== Glycine max LOC100806545 (Malic enzyme) ==

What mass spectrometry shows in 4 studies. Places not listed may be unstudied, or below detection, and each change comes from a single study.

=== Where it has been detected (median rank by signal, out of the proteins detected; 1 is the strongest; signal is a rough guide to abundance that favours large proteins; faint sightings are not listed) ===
• leaf [#750 of 4500 (2 studies, 510 to 990)]
• seed [#2500 of 3500 (1 study)]
• root [#3800 of 5500 (1 study)]